## Rattus norvegicus Small ribosomal subunit protein uS11 (Rps14)

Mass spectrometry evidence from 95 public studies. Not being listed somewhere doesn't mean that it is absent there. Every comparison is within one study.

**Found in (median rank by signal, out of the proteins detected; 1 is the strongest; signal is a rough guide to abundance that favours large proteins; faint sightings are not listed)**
* heart primordium [#39 of 7200 (1 study)]
* primitive heart tube [#56 of 7100 (1 study)]
* glomerulus [#120 of 6200 (1 study)]
* kidney tubules [#120 of 5900 (1 study)]
* submandibular gland [#110 of 4700 (1 study)]
* cultured neuronal cells [#180 of 6300 (1 study)]
* thymus [#150 of 3800 (1 study)]
* NR8383 cells [#210 of 3700 (2 studies, 190 to 220)]
* INS-1 cells [#240 of 5000 (1 study)]
* bone marrow mesenchymal stromal cells [#300 of 7300 (1 study)]
* blood [#140 of 1400 (1 study)]
* INS-1E cells [#310 of 6300 (2 studies, 200 to 410)]
* periodontal ligament [#95 of 600 (1 study)]
* prostate [#240 of 3900 (1 study)]
* RCS cells [#280 of 3400 (1 study)]
* INS-1 832/13 cells [#290 of 3200 (1 study)]
* lung [#410 of 6400 (2 studies, 240 to 590)]
* spleen [#270 of 2600 (1 study)]
* atrial cardiomyocytes [#350 of 4400 (1 study)]
* NR8383 macrophages [#190 of 1300 (1 study)]
* PC12 cells [#330 of 3600 (3 studies, 220 to 500)]
* cardiomyocytes [#350 of 3500 (4 studies, 250 to 1100)]
* liver [#350 of 3300 (10 studies, middle half 300 to 460)]
* ovary [#300 of 2400 (1 study)]
* cardiac fibroblasts [#390 of 2800 (1 study)]
* astrocytes [#350 of 2200 (2 studies, 210 to 490)]
* testis [#420 of 2900 (2 studies, 250 to 580)]
* trigeminal ganglion [#570 of 4800 (1 study)]
* muscle [#320 of 1400 (1 study)]
* kidney [#600 of 5100 (4 studies, 400 to 800)]
* cortical neurons [#630 of 4700 (1 study)]
* C6 cells [#330 of 1100 (2 studies, 190 to 460)]
* spinal cord [#800 of 4900 (3 studies, 430 to 1300)]
* skeletal muscle [#510 of 1700 (1 study)]
* liver microtissues [#370 of 880 (1 study)]
* heart [#570 of 2000 (9 studies, middle half 460 to 700)]
* colon [#540 of 1800 (1 study)]
* ependymal cells [#440 of 1100 (1 study)]
* left ventricle [#1100 of 5400 (1 study)]
* primary hepatocytes [#670 of 2200 (1 study)]
* nucleus accumbens [#1100 of 5900 (2 studies, 670 to 1600)]
* biotube graft [#600 of 1600 (1 study)]
* right atrium [#1200 of 5700 (1 study)]
* left atrium [#1200 of 5600 (1 study)]
* right ventricle [#880 of 3200 (2 studies, 480 to 1300)]
* oligodendrocyte precursor cells [#940 of 3400 (1 study)]
* brain [#920 of 3300 (6 studies, 540 to 1100)]
* heart ventricle [#750 of 2100 (1 study)]
* R28 cells [#1100 of 4200 (1 study)]
* bronchoalveolar lavage fluid [#580 of 1100 (1 study)]
* visual cortex [#800 of 1900 (1 study)]
* cochlea [#830 of 2000 (1 study)]
* medial amygdala [#1200 of 4500 (1 study)]
* neocortex [#1200 of 3300 (1 study)]
* heart left ventricle [#1200 of 3400 (3 studies, 830 to 1700)]
* hippocampus [#1300 of 3100 (7 studies, 240 to 2000)]
* cardiomyocyte-neuron co-culture [#1200 of 2500 (1 study)]
* spinal dorsal horn [#1100 of 1700 (1 study)]
* neurointermediate lobe of pituitary [#2500 of 7800 (1 study)]
* medial prefrontal cortex [#2400 of 4500 (1 study)]
* lateral septum [#2400 of 3800 (1 study)]
* frontal cortex [#3300 of 6700 (1 study)]

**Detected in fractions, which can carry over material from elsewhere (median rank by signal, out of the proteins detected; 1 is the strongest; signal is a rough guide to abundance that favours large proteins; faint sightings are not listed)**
* INS-1E cells, membranes [#150 of 9300 (1 study)]
* INS-1E cells, nucleus [#210 of 9300 (1 study)]
* liver, microsomes [#160 of 5400 (1 study)]
* brain, synaptic vesicles [#220 of 3200 (1 study)]
* INS-1E cells, cytoplasm [#320 of 6800 (1 study)]
* L6 myoblasts, membranes [#430 of 6200 (1 study)]
* NCI-H358 cells in decellularized lung scaffold, extracellular matrix extract (Homo sapiens with Rattus norvegicus) [#360 of 3000 (1 study)]
* NR8383 cells, culture medium [#220 of 780 (1 study)]
* cardiomyocytes, membranes and myofilaments [#330 of 1500 (1 study)]
* PC12 cells, culture medium [#360 of 1600 (2 studies, 340 to 380)]
* spermatids, manchette [#400 of 1700 (1 study)]
* cultured neuronal cells, culture medium [#680 of 2900 (1 study)]
* hippocampus, synaptoneurosomes [#1100 of 3800 (1 study)]

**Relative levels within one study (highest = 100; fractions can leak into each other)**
* liver 100, spleen 72, kidney 43, skeletal muscle 36, down to brain 22

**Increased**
* myocardial infarction vs sham operation, 15 days after operation [heart tissue of rats]: 1.5× (n=3)
* pregnancy (day 18 of gestation) vs non-pregnant [liver of adult female Wistar rats]: 1.5× (n=7)

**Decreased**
* collagenase plus benzonase (24 h) vs untreated [precision-cut liver slices from adult Wistar rats cultured ex vivo]: 1.5× (n=3)
* VAMP7 knockout vs wild type [secreted proteins in the culture medium of rat PC12 cells]: 4× (n=3)

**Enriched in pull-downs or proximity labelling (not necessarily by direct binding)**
* Lys63-ubiquitin pull-down vs control pull-down [pull-downs from primary rat cortical neuron cultures]: 8.1× (n=3)
* PDE3A1-mCherry pull-down vs mCherry alone [RFP-Trap pull-downs from neonatal rat ventricular myocytes]: 3× (n=3)
* PDE3A2-mCherry pull-down vs mCherry alone [RFP-Trap pull-downs from neonatal rat ventricular myocytes]: 2.5× (n=3)

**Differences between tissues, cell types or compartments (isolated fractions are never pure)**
* nucleus vs total lysate [Rattus norvegicus INS-1E cells]: 1.7× higher (n=3)
* liver vs brain [Rattus norvegicus]: 4.2× higher (n=8, technical repeats)
* skeletal muscle vs liver, both fresh frozen [Rattus norvegicus]: 2.6× lower (n=4)
* testis vs liver, both fresh frozen [Rattus norvegicus]: 2× lower (n=4)